**Fructose-2,6-bisphosphatase TIGAR (Tigar) in Rattus norvegicus**

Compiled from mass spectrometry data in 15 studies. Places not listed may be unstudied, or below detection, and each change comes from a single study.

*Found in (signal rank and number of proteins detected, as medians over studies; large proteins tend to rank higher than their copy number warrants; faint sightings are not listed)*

INS-1E cells; #1600 of 10000 (1 study)
PC12 cells; #1200 of 3900 (1 study)
spinal cord; #2100 of 6700 (2 studies, 1800 to 2400)
heart left ventricle; #1600 of 3300 (1 study)
skeletal muscle; #1700 of 3400 (1 study)
frontal cortex; #2200 of 4800 (1 study)
hippocampus; #2900 of 8000 (3 studies, 2200 to 4000)
NR8383 cells; #2500 of 6000 (1 study)
cerebellar white matter; #2700 of 4900 (1 study)
brain; #2700 of 3900 (3 studies, 2200 to 3500)
testis; #3500 of 5600 (1 study)
cerebellum molecular layer; #3400 of 5100 (1 study)

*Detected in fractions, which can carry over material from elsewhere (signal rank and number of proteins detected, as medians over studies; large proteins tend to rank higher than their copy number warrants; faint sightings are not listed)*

INS-1E cells, cytoplasm; #680 of 6800 (1 study)

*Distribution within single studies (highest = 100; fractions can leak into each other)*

skeletal muscle 100, testis 35, lung 19, kidney 6
fractions of INS-1E cells: cytoplasm 100, whole 28, membranes 1, nucleus 1

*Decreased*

hippocampus of 8.5-month-old male rats; NHE6 knockout vs wild type: 1.4x (n=7)

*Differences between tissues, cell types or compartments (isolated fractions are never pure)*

Rattus norvegicus INS-1E cells; cytoplasm vs total lysate: 2.8x higher (n=3)
Rattus norvegicus INS-1E cells; membrane fraction vs total lysate: 27x lower (n=3)
Rattus norvegicus INS-1E cells; nucleus vs total lysate: 40x lower (n=3)
Rattus norvegicus; leg muscle vs kidney: 19x higher (n=4)